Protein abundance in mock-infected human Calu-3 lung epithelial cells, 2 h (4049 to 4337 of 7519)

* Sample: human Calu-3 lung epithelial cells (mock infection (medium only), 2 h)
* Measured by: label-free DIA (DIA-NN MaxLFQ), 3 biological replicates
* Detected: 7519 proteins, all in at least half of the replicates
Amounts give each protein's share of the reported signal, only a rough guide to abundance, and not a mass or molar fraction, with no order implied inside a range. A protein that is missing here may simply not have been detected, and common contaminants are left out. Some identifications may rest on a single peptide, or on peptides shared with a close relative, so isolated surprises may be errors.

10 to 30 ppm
gene	protein_name
ACYP1	Acylphosphatase-1
AFTPH	Aftiphilin
AHDC1	Transcription factor Gibbin
AIF1L	Allograft inflammatory factor 1-like
AKT2	RAC-beta serine/threonine-protein kinase
ALAD	Delta-aminolevulinic acid dehydratase
ALDH3B1	Aldehyde dehydrogenase family 3 member B1
ALG11	GDP-Man:Man(3)GlcNAc(2)-PP-Dol alpha-1,2-mannosyltransferase
ANK1	Ankyrin-1
ANKEF1	Ankyrin repeat and EF-hand domain-containing protein 1
ANKRD28	Serine/threonine-protein phosphatase 6 regulatory ankyrin repeat subunit A
ANO10	Anoctamin-10
ANXA13	Annexin A13
APH1A	Gamma-secretase subunit APH-1A
ARB2A	Cotranscriptional regulator ARB2A
ARFIP2	Arfaptin-2
ARHGAP29	Rho GTPase-activating protein 29
ARHGEF28	Rho guanine nucleotide exchange factor 28
ARRDC1	Arrestin domain-containing protein 1
ASAP2	Arf-GAP with SH3 domain, ANK repeat and PH domain-containing protein 2
ATG7	Ubiquitin-like modifier-activating enzyme ATG7
ATP11A	Phospholipid-transporting ATPase IH
ATP8B1	Phospholipid-transporting ATPase IC
ATXN3	Ataxin-3
B4GALT3	Beta-1,4-galactosyltransferase 3
BAZ2A	Bromodomain adjacent to zinc finger domain protein 2A
BLTP3A	Bridge-like lipid transfer protein family member 3A
BRD4	Bromodomain-containing protein 4
BSDC1	BSD domain-containing protein 1
CA12	Carbonic anhydrase 12
CAPN5	Calpain-5
CASP4	Caspase-4
CASP7	Caspase-7
CAVIN1	Caveolae-associated protein 1
CCDC12	Coiled-coil domain-containing protein 12
CCDC137	Coiled-coil domain-containing protein 137
CCNB1	G2/mitotic-specific cyclin-B1
CD58	Lymphocyte function-associated antigen 3
CDC27	Cell division cycle 27, isoform CRA_c
CDC42BPA	Serine/threonine-protein kinase MRCK alpha
CDK11B	Cyclin-dependent kinase 11B
CEBPB	CCAAT/enhancer-binding protein beta
CEP350	Centrosome-associated protein 350
CEP41	Centrosomal protein of 41 kDa
CETN2	Centrin-2
CHKA	Choline kinase alpha
CHM	Rab proteins geranylgeranyltransferase component A 1
CHMP4C	Charged multivesicular body protein 4c
CIAO2B	Cytosolic iron-sulfur assembly component 2B
CIR1	Corepressor interacting with RBPJ 1
CKB	Creatine kinase B-type
CKLF	Chemokine-like factor
CLCN7	H(+)/Cl(-) exchange transporter 7
CLP1	Polyribonucleotide 5'-hydroxyl-kinase Clp1
CMSS1	Protein CMSS1
COG6	Conserved oligomeric Golgi complex subunit 6
COL18A1	Collagen alpha-1(XVIII) chain
COL22A1	Collagen alpha-1(XXII) chain
COX14	Cytochrome c oxidase assembly protein COX14
CRTAP	Cartilage-associated protein
CUX1	Protein CASP
CWC22	Pre-mRNA-splicing factor CWC22 homolog
CWC27	Spliceosome-associated protein CWC27 homolog
D2HGDH	D-2-hydroxyglutarate dehydrogenase, mitochondrial
DAP	Death-associated protein 1
DCAF6	DDB1- and CUL4-associated factor 6
DDB2	DNA damage-binding protein 2
DDX49	Probable ATP-dependent RNA helicase DDX49
DENND4A	C-myc promoter-binding protein
DERL2	Derlin-2
DHX29	ATP-dependent RNA helicase DHX29
DIAPH2	Protein diaphanous homolog 2
DIPK2A	Divergent protein kinase domain 2A
DMAC2L	ATP synthase subunit s, mitochondrial
DNAAF10	Dynein axonemal assembly factor 10
DOCK7	Dedicator of cytokinesis protein 7
DOLPP1	Dolichyldiphosphatase 1
DUSP23	Dual specificity protein phosphatase 23
EED	Polycomb protein EED
EIF4G3	Eukaryotic translation initiation factor 4 gamma 3
EPB41	Protein 4.1
FN3K	Fructosamine-3-kinase
FNBP4	Formin-binding protein 4
FTSJ1	tRNA (cytidine(32)/guanosine(34)-2'-O)-methyltransferase
GALC	Galactocerebrosidase
GALNT14	Polypeptide N-acetylgalactosaminyltransferase 14
GALT	Galactose-1-phosphate uridylyltransferase
GATA6	Transcription factor GATA-6
GATC	Glutamyl-tRNA(Gln) amidotransferase subunit C, mitochondrial
GEMIN6	Gem-associated protein 6
GFAP	Glial fibrillary acidic protein
GIT1	ARF GTPase-activating protein GIT1
GM2A	Ganglioside GM2 activator
GOLGA4	Golgin subfamily A member 4
GOLGA7	Golgin subfamily A member 7
GPALPP1	GPALPP motifs-containing protein 1
GPATCH4	G patch domain-containing protein 4
GPR108	Protein GPR108
GRAMD1A	Protein Aster-A
GTF2E2	Transcription initiation factor IIE subunit beta
GTPBP6	Putative GTP-binding protein 6
HIP1	Huntingtin-interacting protein 1
HIRIP3	HIRA-interacting protein 3
HTT	Huntingtin
IFIH1	Interferon-induced helicase C domain-containing protein 1
IKBKG	NF-kappa-B essential modulator
IRF2BPL	Probable E3 ubiquitin-protein ligase IRF2BPL
KCTD10	BTB/POZ domain-containing adapter for CUL3-mediated RhoA degradation protein 3
KGD4	Alpha-ketoglutarate dehydrogenase component 4
KIF11	Kinesin-like protein KIF11
KLHDC7A	Kelch domain-containing protein 7A
KRI1	Protein KRI1 homolog
LONP2	Lon protease homolog 2, peroxisomal
LOX	Protein-lysine 6-oxidase
LRRFIP2	Leucine-rich repeat flightless-interacting protein 2
LTBP4	Latent-transforming growth factor beta-binding protein 4
LTV1	Protein LTV1 homolog
LYSMD2	LysM and putative peptidoglycan-binding domain-containing protein 2
MAEA	E3 ubiquitin-protein transferase MAEA
MAN1A1	Mannosyl-oligosaccharide 1,2-alpha-mannosidase IA
MAN2B1	Lysosomal alpha-mannosidase
MANEA	Glycoprotein endo-alpha-1,2-mannosidase
MAP4K5	Mitogen-activated protein kinase kinase kinase kinase 5
MAPK9	Mitogen-activated protein kinase 9
MAPKAPK2	MAP kinase-activated protein kinase 2
MAPKAPK3	MAP kinase-activated protein kinase 3
MARCHF6	E3 ubiquitin-protein ligase MARCHF6
MARS2	Methionine--tRNA ligase, mitochondrial
MCL1	Induced myeloid leukemia cell differentiation protein Mcl-1
MCMBP	Mini-chromosome maintenance complex-binding protein
MED20	Mediator of RNA polymerase II transcription subunit 20
MEF2A	Myocyte-specific enhancer factor 2A
MFN1	Mitofusin-1
MFSD1	Lysosomal dipeptide transporter MFSD1
MGAT3	Beta-1,4-mannosyl-glycoprotein 4-beta-N-acetylglucosaminyltransferase
MICU2	Calcium uptake protein 2, mitochondrial
MINDY3	Ubiquitin carboxyl-terminal hydrolase MINDY-3
MIOS	GATOR2 complex protein MIOS
MKRN2	E3 ubiquitin-protein ligase makorin-2
MNAT1	CDK-activating kinase assembly factor MAT1
MRM3	rRNA methyltransferase 3, mitochondrial
MROH1	Maestro heat-like repeat-containing protein family member 1
MRPL30	Large ribosomal subunit protein uL30m
MRTFB	Myocardin-related transcription factor B
MTM1	Myotubularin
MUC13	Mucin-13
MYD88	Myeloid differentiation primary response protein MyD88
MYO10	Unconventional myosin-X
MYO19	Unconventional myosin-XIX
MYO5C	Unconventional myosin-Vc
NAA30	N-alpha-acetyltransferase 30
NACC1	Nucleus accumbens-associated protein 1
NBN	Nibrin
NCBP3	Nuclear cap-binding protein subunit 3
NCDN	Neurochondrin
NDUFA8	NADH dehydrogenase [ubiquinone] 1 alpha subcomplex subunit 8
NECTIN3	Nectin-3
NFKB1	Nuclear factor NF-kappa-B p105 subunit
NIPBL	Nipped-B-like protein
NKRF	NF-kappa-B-repressing factor
NME7	Nucleoside diphosphate kinase homolog 7
NMNAT1	Nicotinamide/nicotinic acid mononucleotide adenylyltransferase 1
NOL7	U3 small nucleolar RNA-associated protein NOL7
NUB1	NEDD8 ultimate buster 1
NUDT12	NAD-capped RNA hydrolase NUDT12
NUDT2	Bis(5'-nucleosyl)-tetraphosphatase [asymmetrical]
OBSL1	Obscurin-like protein 1
OGFOD1	Prolyl 3-hydroxylase OGFOD1
ORAI1	Calcium release-activated calcium channel protein 1
OSBPL1A	Oxysterol-binding protein-related protein 1
P3H1	Prolyl 3-hydroxylase 1
PAK1IP1	p21-activated protein kinase-interacting protein 1
PALS1	Protein PALS1
PGAP3	GPI-specific phospholipase A2-like PGAP3
PGK2	Phosphoglycerate kinase 2
PGM2L1	Glucose 1,6-bisphosphate synthase
PHF3	PHD finger protein 3
PI4K2B	Phosphatidylinositol 4-kinase type 2-beta
PICK1	PRKCA-binding protein
PIP4K2B	Phosphatidylinositol 5-phosphate 4-kinase type-2 beta
PITHD1	PITH domain-containing protein 1
PLEKHA1	Pleckstrin homology domain-containing family A member 1
PLEKHA2	Pleckstrin homology domain-containing family A member 2
POFUT2	GDP-fucose protein O-fucosyltransferase 2
POLD2	DNA polymerase delta subunit 2
PPFIBP2	Liprin-beta-2
PPP1R9B	Neurabin-2
PPP2CB	Serine/threonine-protein phosphatase 2A catalytic subunit beta isoform
PREPL	Prolyl endopeptidase-like
PRMT3	Protein arginine N-methyltransferase 3
PTGS2	Prostaglandin G/H synthase 2
PTPRG	Receptor-type tyrosine-protein phosphatase gamma
PTPRJ	Receptor-type tyrosine-protein phosphatase eta
PUM2	Pumilio homolog 2
PYGM	Glycogen phosphorylase, muscle form
RAB22A	Ras-related protein Rab-22A
RAD1	Cell cycle checkpoint protein RAD1
RALB	Ras-related protein Ral-B
RASGEF1B	Ras-GEF domain-containing family member 1B
RBP1	Retinol-binding protein 1
RCC1L	RCC1-like G exchanging factor-like protein
RHBDD2	Rhomboid domain-containing protein 2
RHOT1	Mitochondrial Rho GTPase 1
RIMOC1	RAB7A-interacting MON1-CCZ1 complex subunit 1
RMDN3	Regulator of microtubule dynamics protein 3
RNF113A	E3 ubiquitin-protein ligase RNF113A
RNF170	E3 ubiquitin-protein ligase RNF170
RNF214	RING finger protein 214
RNF220	E3 ubiquitin-protein ligase RNF220
RNF31	E3 ubiquitin-protein ligase RNF31
RNGTT	mRNA-capping enzyme
RP9	Retinitis pigmentosa 9 protein
RPE	Ribulose-phosphate 3-epimerase
RPS29	Small ribosomal subunit protein uS14
RPTOR	Regulatory-associated protein of mTOR
RRAS2	Ras-related protein R-Ras2
RTF1	RNA polymerase-associated protein RTF1 homolog
RTF2	Replication termination factor 2
RTN4IP1	NAD(P)H oxidoreductase RTN4IP1, mitochondrial
SAP130	Histone deacetylase complex subunit SAP130
SBNO1	Protein strawberry notch homolog 1
SCAF1	Splicing factor, arginine/serine-rich 19
SCOC	Short coiled-coil protein
SDHC	Succinate dehydrogenase cytochrome b560 subunit, mitochondrial
SEC24B	Protein transport protein Sec24B
SENP3	Sentrin-specific protease 3
SETD7	Histone-lysine N-methyltransferase SETD7
SETDB1	Histone-lysine N-methyltransferase SETDB1
SH3BP4	SH3 domain-binding protein 4
SHARPIN	Sharpin
SIRT1	NAD-dependent protein deacetylase sirtuin-1
SLC16A1	Monocarboxylate transporter 1
SLC1A4	Neutral amino acid transporter A
SLC52A2	Solute carrier family 52, riboflavin transporter, member 2
SLMAP	Sarcolemmal membrane-associated protein
SMAP2	Stromal membrane-associated protein 2
SMG9	Nonsense-mediated mRNA decay factor SMG9
SNX8	Sorting nexin-8
SP100	Nuclear autoantigen Sp-100
SRFBP1	Serum response factor-binding protein 1
SRSF4	Serine/arginine-rich splicing factor 4
STK10	Serine/threonine-protein kinase 10
STK4	Serine/threonine-protein kinase 4
STS	Steryl-sulfatase
SUGP1	SURP and G-patch domain-containing protein 1
SUN2	SUN domain-containing protein 2
SYTL1	Synaptotagmin-like protein 1
TAF7	Transcription initiation factor TFIID subunit 7
TBC1D10A	TBC1 domain family member 10A
TBC1D10B	TBC1 domain family member 10B
TBC1D4	TBC1 domain family member 4
TDRKH	Tudor and KH domain-containing protein
TERF2IP	Telomeric repeat-binding factor 2-interacting protein 1
TIMP1	Metalloproteinase inhibitor 1
TINAGL1	Tubulointerstitial nephritis antigen-like
TMEM126B	Complex I assembly factor TMEM126B, mitochondrial
TMEM181	Transmembrane protein 181
TMEM245	Transmembrane protein 245
TMEM59	Transmembrane protein 59
TNFAIP2	Tumor necrosis factor alpha-induced protein 2
TNIP1	TNFAIP3-interacting protein 1
TRIM11	E3 ubiquitin-protein ligase TRIM11
TRIM21	E3 ubiquitin-protein ligase TRIM21
TRMT1L	tRNA (guanine(27)-N(2))-dimethyltransferase
TRMT2A	tRNA (uracil-5-)-methyltransferase homolog A
TSPAN15	Tetraspanin-15
TSPAN6	Tetraspanin-6
TTC27	Tetratricopeptide repeat protein 27
TTC39C	Tetratricopeptide repeat protein 39C
TXN2	Thioredoxin, mitochondrial
TXNDC15	Thioredoxin domain-containing protein 15
UACA	Uveal autoantigen with coiled-coil domains and ankyrin repeats
UBE3A	Ubiquitin-protein ligase E3A
USP13	Ubiquitin carboxyl-terminal hydrolase 13
VARS2	Valine--tRNA ligase, mitochondrial
VCPIP1	Deubiquitinating protein VCPIP1
VPS18	Vacuolar protein sorting-associated protein 18 homolog
VPS33B	Vacuolar protein sorting-associated protein 33B
VPS37A	Vacuolar protein sorting-associated protein 37A
WDSUB1	WD repeat, SAM and U-box domain-containing protein 1
WNK1	Serine/threonine-protein kinase WNK1
XIAP	E3 ubiquitin-protein ligase XIAP
ZC3HC1	Zinc finger C3HC-type protein 1
ZDHHC13	Palmitoyltransferase ZDHHC13
ZFTRAF1	Zinc finger TRAF-type-containing protein 1
ZNF148	Zinc finger protein 148
ZNF830	Zinc finger protein 830
ZNHIT2	Zinc finger HIT domain-containing protein 2
ZW10	Centromere/kinetochore protein zw10 homolog